## O-phosphoseryl-tRNA(Sec) selenium transferase (SEPSECS) in Homo sapiens

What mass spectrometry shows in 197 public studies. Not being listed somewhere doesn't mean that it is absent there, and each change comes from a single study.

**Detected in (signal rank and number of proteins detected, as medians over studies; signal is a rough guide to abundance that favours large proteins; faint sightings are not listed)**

• choroid plexus organoids  no. 1400 of 6300 (1 study)
• hepatocytes  no. 1200 of 3500 (7 studies, 1200 to 2800)
• pancreatic stroma  no. 1500 of 5300 (1 study)
• primary hepatocytes  no. 1700 of 5400 (2 studies, 1500 to 2000)
• kidney tubulointerstitium  no. 2000 of 6800 (1 study)
• anterior lens capsule  no. 1800 of 5500 (1 study)
• kidney tubules  no. 1800 of 5000 (1 study)
• liver  no. 1800 of 4800 (16 studies, middle half 1600 to 2000)
• liver spheroids  no. 2100 of 5900 (1 study)
• exocrine pancreas parenchyma  no. 2200 of 5900 (1 study)
• medulloblastoma tumor  no. 2700 of 8300 (1 study)
• T2 cells  no. 2100 of 4700 (1 study)
• articular chondrocytes  no. 2600 of 7200 (1 study)
• jejunal enterocytes  no. 2400 of 6200 (1 study)
• hepatocyte spheroids  no. 1800 of 3400 (2 studies, 1600 to 2000)
• pancreas  no. 2400 of 5400 (2 studies, 1700 to 3100)
• RC-K8 cells  no. 2900 of 7800 (1 study)
• metastatic pancreatic ductal adenocarcinoma tumor  no. 2900 of 7000 (1 study)
• THP-1 macrophages (Homo sapiens with Vaccinia virus)  no. 2900 of 7200 (1 study)
• jejunal mucosa  no. 2800 of 6400 (1 study)
• kidney cortex  no. 2800 of 6200 (1 study)
• SEM cells  no. 3200 of 8100 (1 study)
• THP-1 macrophages  no. 2700 of 5600 (4 studies, 2200 to 3700)
• exocrine pancreas  no. 2800 of 5800 (2 studies, 2700 to 2800)
• NCI-H660 cells  no. 3600 of 9500 (1 study)
• medulloblastoma  no. 3300 of 7700 (2 studies, 2600 to 3900)
• kidney  no. 2500 of 4500 (3 studies, 1800 to 4100)
• skin fibroblasts  no. 3300 of 7300 (2 studies, 2800 to 3700)
• Kasumi-1 cells  no. 2500 of 4200 (1 study)
• NCI-H292 cells  no. 3100 of 6000 (1 study)
• colon goblet cells  no. 3300 of 6800 (1 study)
• white matter  no. 3300 of 6900 (1 study)
• D283 Med cells  no. 4000 of 9600 (1 study)
• LNCaP cells  no. 3600 of 7700 (2 studies, 2900 to 4300)
• thoracic aorta  no. 3400 of 6800 (1 study)
• TEX cells  no. 3400 of 6800 (1 study)
• pancreatic neuroendocrine neoplasm  no. 3500 of 7000 (1 study)
• CD34+ hematopoietic stem/progenitor cells  no. 3500 of 7000 (1 study)
• substantia nigra  no. 3100 of 5200 (1 study)
• testis  no. 3300 of 5700 (1 study)
• LNCaP AI cells  no. 3600 of 6700 (1 study)
• GSC456 glioblastoma stem cells  no. 3600 of 7000 (1 study)
• Merkel cell carcinoma xenograft tumor (Homo sapiens with Mus musculus)  no. 4500 of 11000 (1 study)
• trophectoderm-like cells  no. 4000 of 8600 (1 study)
• iPSC-derived macrophages  no. 3700 of 7200 (2 studies, 1700 to 5700)
• THP-1 cells  no. 3400 of 6000 (3 studies, 3400 to 3500)
• MAST109 cells  no. 4100 of 8700 (1 study)
• T-ALL cells  no. 3800 of 7500 (1 study)
• SW1463 cells  no. 4100 of 8600 (1 study)
• transplanted colon organoids  no. 3000 of 4700 (1 study)
• intestinal organoid monolayers (Homo sapiens with microbial community)  no. 3500 of 6300 (1 study)
• synovial membrane  no. 3700 of 7000 (1 study)
• KCNR cells  no. 4200 of 8700 (1 study)
• KM12C cells  no. 3700 of 6800 (1 study)
• monocyte-derived macrophages  no. 3400 of 5800 (2 studies, 3200 to 3700)
• iPSC-derived microglia  no. 3700 of 6700 (2 studies, 3500 to 4000)
• MCF-7 cells  no. 3900 of 7400 (1 study)
• breast tumor  no. 3800 of 6700 (1 study)
• K562 cells  no. 4000 of 7700 (8 studies, middle half 3400 to 4200)
• GP2d cells  no. 3800 of 6700 (1 study)
• bone marrow plasma cells  no. 3600 of 5900 (1 study)
• KM12 cells  no. 3900 of 6700 (1 study)
• pancreatic islets  no. 4000 of 6900 (1 study)
• Jurkat cells  no. 4200 of 7700 (5 studies, 2600 to 5700)
• HepG2 cells  no. 4600 of 9000 (2 studies, 3100 to 6000)
• lymphoma cell lines  no. 4600 of 9100 (1 study)
• Mast97 cells  no. 4500 of 8700 (1 study)
• MV4-11 cells  no. 4200 of 7400 (3 studies, 3500 to 6200)
• MEG-01 cells  no. 4200 of 7400 (1 study)
• HMy2.C1R cells  no. 4300 of 7700 (1 study)
• pancreatic tumor  no. 4500 of 8200 (2 studies, 4200 to 4700)
• MOLT-4 cells  no. 3900 of 6100 (1 study)
• iPSC-derived neuronal cells  no. 4400 of 7600 (1 study)
• A2780 cells  no. 4400 of 7300 (1 study)
• colorectal tumor  no. 5100 of 10000 (1 study)
• midbrain organoids  no. 4100 of 6300 (1 study)
• U2OS cells  no. 4800 of 8700 (1 study)
• NCI-H1568 cells  no. 4300 of 7200 (1 study)
• NALM-6 cells  no. 4700 of 8100 (1 study)
• glioblastoma  no. 4700 of 8300 (2 studies, 4100 to 5300)
• prostate cancer cells  no. 5100 of 9600 (1 study)
• SK-MEL-28 cells  no. 5500 of 11000 (1 study)
• organotypic epidermis  no. 4300 of 6700 (1 study)
• renal proximal tubular epithelial cells (Homo sapiens with BK polyomavirus)  no. 4200 of 6400 (1 study)
• microglia  no. 4500 of 7200 (1 study)
• HEK293 cells  no. 5100 of 9100 (4 studies, 810 to 7400)
• differentiated neural progenitor cells  no. 4100 of 5900 (1 study)
• HAP1 cells  no. 4900 of 8600 (3 studies, 4400 to 6000)
• OPM-2 cells  no. 4800 of 8100 (1 study)
• SH-SY5Y cells  no. 5200 of 9400 (5 studies, 4200 to 6600)
• LP-1 cells  no. 4800 of 8100 (1 study)
• PC-3 cells  no. 4900 of 8300 (2 studies, 4500 to 5200)
• lung  no. 5300 of 9800 (2 studies, 5000 to 5600)
• cerebral organoids  no. 4700 of 7500 (3 studies, 1500 to 5200)
• MM.1S cells  no. 4500 of 7000 (3 studies, 3800 to 4500)
• KM12SM cells  no. 4400 of 6700 (1 study)
• SK-N-BE(2) cells  no. 4700 of 7600 (1 study)
• iPSC-derived astrocytes (Homo sapiens with JC polyomavirus)  no. 4700 of 7600 (1 study)
• adrenal gland  no. 4500 of 6900 (2 studies, 4200 to 4900)
• ovarian tumor  no. 4900 of 8100 (2 studies, 4700 to 5200)
• AML cells  no. 4500 of 6600 (1 study)
• Huh7 cells (Homo sapiens with MERS coronavirus)  no. 4600 of 6900 (1 study)
• Huh7 cells  no. 5200 of 9000 (4 studies, 4400 to 5700)
• jejunal enteroids  no. 4600 of 6700 (1 study)
• A-498 cells  no. 4800 of 7400 (1 study)
• H460 cells  no. 4500 of 6500 (1 study)
• MDA-MB-231 cells  no. 4500 of 6400 (1 study)
• mesangial cells  no. 4600 of 6800 (1 study)
• glioma stem cells  no. 5200 of 8500 (2 studies, 4000 to 6400)
• colon organoids  no. 4800 of 7500 (1 study)
• mobilized peripheral blood CD34+ cells  no. 5100 of 8300 (1 study)
• leukemic stem/progenitor cells  no. 5100 of 7800 (1 study)
• skin organoid epidermis  no. 4800 of 7100 (1 study)
• HT-1080 cells  no. 5400 of 8900 (1 study)
• HEK293T cells  no. 5400 of 8500 (4 studies, 4500 to 5700)
• SUM159PT cells  no. 5000 of 7200 (1 study)
• 1321N1 cells  no. 6100 of 11000 (1 study)
• induced neurons  no. 5300 of 8100 (2 studies, 4000 to 6600)
• renal proximal tubular epithelial cells  no. 5200 of 7500 (1 study)
• LS1034 cells  no. 5300 of 7900 (1 study)
• SW620 cells  no. 5300 of 7900 (1 study)
• urothelial cells  no. 5200 of 7500 (1 study)
• iPSC-derived neural cells  no. 5600 of 8300 (1 study)
• SW480 cells  no. 5400 of 7900 (1 study)
• LS180 cells  no. 6500 of 11000 (1 study)
• HCT116 cells  no. 6800 of 11000 (1 study)
• kidney tubular epithelial cells  no. 6200 of 9200 (1 study)
• A375 cells  no. 6300 of 9000 (1 study)
• MDA-MB-468 cells  no. 6900 of 11000 (1 study)

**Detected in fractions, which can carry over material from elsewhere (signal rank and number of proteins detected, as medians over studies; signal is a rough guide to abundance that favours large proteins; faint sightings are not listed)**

• HBEC34-KT cells, culture medium  no. 940 of 5000 (1 study)
• brain white matter, myelin  no. 1100 of 4600 (1 study)

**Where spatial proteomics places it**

• cytosol  HEK293 cells, SGBS adipocytes

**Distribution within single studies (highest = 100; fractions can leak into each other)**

• pleura cancer cell lines 100, haematopoietic and lymphoid cancer cell lines 31, stomach cancer cell lines 23, breast cancer cell lines 22, down to thyroid cancer cells 11
• LCC2 cells 100, MCF7 cells 61, HCC1569 cells 46, HCC1954 cells 45, down to HCC1187 cells 33
• HCC1419 cells 100, BT-20 cells 89, T47D cells 82, SUM149PT cells 72, down to CAL-51 cells 54
• HCC1599 cells 100, SUM185PE cells 83, MDA-MB-453 cells 63, MDA-MB-231 cells 52, down to HCC2157 cells 40
• TALL-104 cells 100, NALL-1 cells 92, NALM-16 cells 80, MHH-CALL-4 cells 76, down to PEER cells 34
• K562 cells 100, NOMO-1 cells 94, MOLM-16 cells 30

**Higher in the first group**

• 22Rv1 prostate cancer cells vs benign RWPE-1 cells, both in MEM [human 22Rv1 prostate cancer cells vs human RWPE-1 benign prostate epithelial cells]: 1.5× (n=3)
• cortical organoids (IDMA medium) vs undifferentiated iPSCs [10-week cortical organoids differentiated from human induced pluripotent stem cells vs human induced pluripotent stem cells (UCLiOO017-A-1 line)]: 2× (n=3)
• Torin vs DMSO [cultured human cells (FamC set)]: 1.4× (n=4)
• embryoid body differentiation vs undifferentiated stem cells [embryoid bodies differentiated from human H9 embryonic stem cells vs human H9 embryonic stem cells]: 1.4× (n=3)
• doxycycline-induced SPG7 E409Q vs uninduced (DMSO) [human HEK cells with inducible His-tagged SPG7]: 1.8× (n=5)
• chronic heat stress 39 °C for 4 days vs 37 °C, Hsp90α knockout [human HEK293T cells]: 1.7× (n=3)
• chronic heat stress 39 °C for 4 days vs 37 °C, Hsp90β knockout [human HEK293T cells]: 1.6× (n=3)
• serum starvation (0.01% FBS, 1 day) vs complete medium [proliferative early-passage human IMR90 lung fibroblasts]: 1.5× (n=3)
• day 1 vs day 0 of neuronal differentiation [H9 human embryonic stem cells differentiating into induced neurons by NGN2 induction]: 1.3× (n=2)
• day 2 vs day 0 of neuronal differentiation [H9 human embryonic stem cells differentiating into induced neurons by NGN2 induction]: 1.5× (n=2)
• day 4 vs day 0 of neuronal differentiation [H9 human embryonic stem cells differentiating into induced neurons by NGN2 induction]: 2.2× (n=2)
• day 6 vs day 0 of neuronal differentiation [H9 human embryonic stem cells differentiating into induced neurons by NGN2 induction]: 2.5× (n=2); this study has 3 more such comparisons
• apical-out suspension culture vs Matrigel culture, both in differentiation medium for 6 days [human jejunal enteroids derived from adult stem cells]: 3.5× (n=4)
• LNCaP prostate cancer cells vs benign RWPE-1 cells, both in MEM [human LNCaP prostate cancer cells vs human RWPE-1 benign prostate epithelial cells]: 1.5× (n=3)
• long-term estrogen-deprived (LTED) vs parental, both serum-starved and unstimulated [human MCF7 breast cancer cells]: 2.6× (n=3)
• long-term estrogen-deprived (LTED) cells in their own estrogen-free medium vs parental cells in normal medium [human MCF7 breast cancer cells]: 3× (n=3)
• long-term estrogen deprivation vs parental regular medium [human MCF7 breast cancer cells]: 4.6× (n=3)
• palbociclib (7 days) vs DMSO, in serum-containing medium [human MDA-MB-231 breast cancer cells]: 1.7× (n=2)
• palbociclib (7 days) vs DMSO, serum-free medium for the last 24 h [human MDA-MB-231 breast cancer cells]: 1.7× (n=3)
• IFN-γ (48 h) vs no IFN-γ, both with negative control siRNA [human NCI-H1944 lung adenocarcinoma cells]: 1.5× (n=3)
• IFN-γ (48 h) vs no IFN-γ, both with PTP4A1 siRNA [human NCI-H1944 lung adenocarcinoma cells]: 1.5× (n=3)
• compound T (48 h) vs DMSO [human PC3 cells]: 1.5× (n=3)
• PMA-differentiated M0 macrophages vs undifferentiated THP-1 monocytes [PMA-differentiated human THP-1 macrophages vs human THP-1 cells]: 1.7× (n=3)

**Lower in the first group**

• PNPLA3-I148M vs wild-type PNPLA3 [human Hep3B hepatoma cells with endogenous PNPLA3 (HiBiT-tagged)]: 1.3× (n=8)
• PNPLA3-I148M vs wild-type PNPLA3, both treated with oleic acid for 16 h [human Hep3B hepatoma cells with endogenous PNPLA3 (HiBiT-tagged)]: 1.7× (n=8)
• iPSC 201B7 vs parental dermal fibroblasts [human induced pluripotent stem cells 201B7 vs human dermal fibroblasts HDF1388 in culture]: 15× (n=3)
• lesional vs non-lesional skin of psoriasis patients [laser-microdissected inner epidermis (excluding stratum corneum) of human skin biopsies]: 1.5× (n=8)
• day 13 of differentiation vs day 0 iPSCs [human Ff-I01 iPSCs differentiated into hepatocyte-like cells in 2D culture]: 1.9× (n=3)
• hepatocellular carcinoma tumor vs adjacent non-tumor tissue [liver tissue from patients with hepatocellular carcinoma]: 3.1× (n=124)
• lymphocyte-rich hepatocellular carcinoma vs adjacent normal tissue [formalin-fixed paraffin-embedded liver tissue from patients with hepatocellular carcinoma]: 1.5× (n=13)
• hepatocellular carcinoma tumor vs adjacent non-tumorous liver [immune cell-depleted cell pellets (tumor, hepatocyte and stromal cells) from liver tissue of patients with hepatocellular carcinoma]: 2.2× (n=29)
• severe alcohol-related hepatitis vs healthy liver [RIPA-soluble protein fraction of human liver tissue]: 2.3× (n=11)
• 5 uM brequinar (24 h) vs DMSO [human PaTu-8902 pancreatic cancer cells]: 1.5× (n=3)

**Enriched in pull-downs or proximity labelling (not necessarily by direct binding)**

• ARID1A antibody pull-down vs IgG control [anti-ARID1A co-immunoprecipitations from human HBLAK urothelial cells]: quantified only in ARID1A IP (n=3)
• anti-IGF2BP3 pull-down vs control IgG, tunicamycin [anti-IGF2BP3 or control IgG immunoprecipitates from human HCT116 cells]: quantified only in IGF2BP3 tunicamycin (n=3)
• AMP-Rlig1 pull-down vs bead control, unstressed cells [pull-downs with recombinant AMP-Rlig1 from lysates of human HEK293 Rlig1-knockout cells vs pull-downs with beads alone from lysates of human HEK293 Rlig1-knockout cells]: quantified only in AMP-Rlig1 (n=3)
• K57A-Rlig1 pull-down vs bead control, unstressed cells [pull-downs with recombinant K57A-Rlig1 from lysates of human HEK293 Rlig1-knockout cells vs pull-downs with beads alone from lysates of human HEK293 Rlig1-knockout cells]: quantified only in K57A-Rlig1 (n=3)
• AMP-Rlig1 pull-down vs bead control, menadione-treated cells [pull-downs with recombinant AMP-Rlig1 from lysates of human HEK293 Rlig1-knockout cells vs pull-downs with beads alone from lysates of human HEK293 Rlig1-knockout cells]: 9.4× (n=3)
• H1.2 pull-down vs empty beads [Strep-Tactin pull-downs from human HEK293T cell lysate]: quantified only in H1.2 (n=3)
• 673A-MA probe pull-down vs DMSO no-probe control [streptavidin pull-downs from human cells with doxycycline-induced NRAS Q61R expression after 14 days of senescence induction]: quantified only in 673A-MA probe (n=4)
• ARID1A antibody pull-down vs IgG control [anti-ARID1A co-immunoprecipitations from human UROtsa urothelial cells]: quantified only in ARID1A IP (n=3)

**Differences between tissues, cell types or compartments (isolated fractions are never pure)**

• nucleus vs cytosol, resting cells [Homo sapiens CD4+ T cells]: 2.3× lower (n=3)
• membrane/organelle fraction vs cytosol, resting cells [Homo sapiens CD4+ T cells]: 2.2× lower (n=3)
• islets vs exocrine tissue, non-pregnant [Homo sapiens]: 1.6× lower (n=6)